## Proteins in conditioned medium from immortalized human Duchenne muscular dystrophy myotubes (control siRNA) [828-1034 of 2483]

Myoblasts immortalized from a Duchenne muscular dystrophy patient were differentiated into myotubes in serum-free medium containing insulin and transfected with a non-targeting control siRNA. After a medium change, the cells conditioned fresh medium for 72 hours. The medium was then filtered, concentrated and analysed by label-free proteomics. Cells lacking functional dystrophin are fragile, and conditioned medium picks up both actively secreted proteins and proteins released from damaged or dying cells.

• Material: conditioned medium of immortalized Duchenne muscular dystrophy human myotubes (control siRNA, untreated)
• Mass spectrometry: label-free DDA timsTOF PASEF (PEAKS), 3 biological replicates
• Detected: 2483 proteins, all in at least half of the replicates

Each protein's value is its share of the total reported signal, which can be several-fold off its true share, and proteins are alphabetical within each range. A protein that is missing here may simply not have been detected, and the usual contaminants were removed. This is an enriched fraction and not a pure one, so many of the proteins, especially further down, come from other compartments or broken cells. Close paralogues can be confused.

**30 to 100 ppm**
gene name,annotated in
ACAA2,mitochondrion
ACOT7,cytoplasm and cytosol
ACTA1,cytoplasm and cytoskeleton
ACTR3B,cytoplasm and cytoskeleton
ADSL,
AIFM1,mitochondrion and cytoplasm
ALPL,cell membrane and extracellular vesicle membrane
AMPD2,
ANXA1,nucleus and cytoplasm
ANXA5,
AP1G1,Golgi and cytoplasmic vesicle
ARF3,Golgi and cytoplasm
ARHGAP1,cytoplasm
ASS1,cytoplasm and cytosol
ATP6AP2,endoplasmic reticulum and lysosome
ATP6V1B2,apical cell membrane and melanosome
BAG2,
BCAT1,cytoplasm
BTD,secreted and extracellular space
C1QBP,mitochondrion and nucleus
C1QTNF5,secreted
CAMK2D,cell membrane and sarcolemma
CAPNS2,cytoplasm and cell membrane
CARHSP1,cytoplasm and p-body
CARM1,nucleus and cytoplasm
CBR1,cytoplasm
CBX1,nucleus
CCT6B,cytoplasm
CD81,cell membrane and basolateral cell membrane
CDH11,cell membrane
CDON,cell membrane
CHI3L1,secreted and extracellular space
CNPY2,endoplasmic reticulum
COA4,mitochondrion
COL4A5,secreted and extracellular space
COL6A3,secreted and extracellular space
COPS2,cytoplasm and nucleus
COPS4,cytoplasm and nucleus
COTL1,cytoplasm and cytoskeleton
COX6B1,mitochondrion
CPA4,secreted
CREG1,secreted
CRIM1,secreted and cell membrane
CSE1L,cytoplasm and nucleus
CTNNB1,cytoplasm and nucleus
CTSC,lysosome
CUL3,nucleus and Golgi
DDX6,cytoplasm and p-body
DENR,cytoplasm
DHX9,nucleus and nucleoplasm
DNAJB11,endoplasmic reticulum
DNPEP,cytoplasm
DPP7,lysosome and cytoplasmic vesicle
DUSP3,nucleus and cytoplasm
EIF2S2,cytoplasm and cytosol
EIF3A,cytoplasm
EIF3L,cytoplasm
EIF3M,cytoplasm
EIF4A2,
EIF4B,
EIF4H,cytoplasm and perinuclear region
ENG,cell membrane
ENO2,cytoplasm and cell membrane
ENOPH1,cytoplasm and nucleus
ERAP1,endoplasmic reticulum
ERP44,endoplasmic reticulum
EWSR1,nucleus and cytoplasm
EXT2,Golgi and endoplasmic reticulum
FAH,
FERMT3,cell projection and podosome
FHL3,nucleus and cytoplasm
FKBP2,endoplasmic reticulum
FKBP7,endoplasmic reticulum
FUS,nucleus
GAS6,secreted
GET3,cytoplasm and endoplasmic reticulum
GFUS,
GLUL,cytoplasm and cytosol
GPC6,cell membrane and secreted
GSPT1,
GUK1,photoreceptor inner segment and cytoplasm
HAGH,mitochondrion and cytoplasm
HDLBP,cytoplasm and nucleus
HNRNPAB,nucleus and cytoplasm
HNRNPH1,nucleus and nucleoplasm
HNRNPH3,nucleus
HSPA2,cytoplasm and cytoskeleton
HSPB3,cytoplasm and nucleus
IDI2,peroxisome
IGFBP6,secreted
IMPA1,cytoplasm
IMPDH2,cytoplasm and nucleus
INF2,cytoplasm and perinuclear region
IPO9,cytoplasm and nucleus
IRGQ,lysosome and cytoplasmic vesicle
KISS1,secreted
LCP1,cytoplasm and cytoskeleton
LDB3,cytoplasm and perinuclear region
LECT2,cytoplasm and secreted
LNPEP,cell membrane and secreted
LRRC59,microsome membrane and endoplasmic reticulum
LRRFIP1,nucleus and cytoplasm
LZIC,
MAGOHB,nucleus
MAN2B2,secreted
MAPRE3,cytoplasm and cytoskeleton
MATR3,nucleus
MESD,endoplasmic reticulum
MGAT5,Golgi and secreted
MVD,cytoplasm
MXRA8,cell membrane and cell junction
NAGK,
NASP,cytoplasm and nucleus
NENF,secreted and extracellular space
NEU1,lysosome and cell membrane
NIF3L1,cytoplasm and nucleus
NRP1,secreted and mitochondrion
NT5E,cell membrane
NUDT21,nucleus and cytoplasm
PALM2AKAP2,apical cell membrane
PCNA,nucleus
PDAP1,
PDLIM1,cytoplasm and cytoskeleton
PFAS,cytoplasm
PFDN2,nucleus and cytoplasm
PFDN4,nucleus and cytoplasm
PFDN6,
PFN2,cytoplasm and cytoskeleton
PITPNA,cytoplasm and nucleus
PLAT,secreted and extracellular space
PLBD2,lysosome
PLCB3,cytoplasm and membrane
PLD3,endoplasmic reticulum and lysosome
PPIL1,nucleus
PPIL3,
PPL,cell junction and desmosome
PPP1CB,cytoplasm and nucleus
PPP1R2B,
PPP3R1,cytoplasm and cytosol
PRSS23,secreted
PSMD5,
PSMD7,
PSMD8,
PSMD9,
PTMA,nucleus
PTPN11,cytoplasm and nucleus
PTPRG,membrane
PXN,cytoplasm and cytoskeleton
RAB1A,Golgi and endoplasmic reticulum
RAB2A,endoplasmic reticulum and melanosome
RAB35,cell membrane and membrane
RAC1,cell membrane and melanosome
RAD23A,nucleus
RAP1GDS1,cytoplasm and cytosol
RBBP4,nucleus and chromosome
RBBP9,
RCN2,endoplasmic reticulum
RCSD1,
RHOA,cell membrane and cytoplasm
RMDN1,cytoplasm and cytoskeleton
RO60,cytoplasm
RPL11,nucleus and nucleolus
RPL18,cytoplasm and cytosol
RPL30,cytoplasm
RPS11,cytoplasm and nucleus
RPS16,cytoplasm and nucleus
RPS3A,cytoplasm and nucleus
RPS8,cytoplasm and membrane
RTRAF,nucleus and cytoplasm
RUVBL2,nucleus and nucleoplasm
SFRP4,secreted
SIRT2,nucleus and cytoplasm
SLC12A2,basolateral cell membrane
SNRPD2,cytoplasm and cytosol
SNRPD3,cytoplasm and cytosol
SNX12,membrane
SORBS2,cytoplasm and perinuclear region
SRI,cytoplasm and sarcoplasmic reticulum membrane
SRSF1,cytoplasm and nucleus
SSC5D,secreted and cytoplasm
ST13P4,cytoplasm
SUB1,nucleus
SWAP70,cytoplasm and cell membrane
TFG,endoplasmic reticulum
TGOLN2,cell membrane and Golgi
TMEM132A,Golgi and endoplasmic reticulum
TMOD1,cytoplasm and cytoskeleton
TMX1,endoplasmic reticulum and mitochondrion
TNC,secreted and extracellular space
TNFRSF12A,membrane
TOM1,cytoplasm and endosome membrane
TP53BP1,nucleus and chromosome
TSNAX,cytoplasm and perinuclear region
TTC1,
TUBA1C,cytoplasm and cytoskeleton
TUBB3,cytoplasm and cytoskeleton
TWF1,cytoplasm and cytoskeleton
TXNDC12,endoplasmic reticulum
U2AF2,nucleus
UBE2I,nucleus and cytoplasm
UFC1,
UFM1,nucleus and cytoplasm
UPF1,cytoplasm and p-body
VAPB,endoplasmic reticulum
VARS1,
VPS29,cytoplasm and membrane
YARS1,cytoplasm and nucleus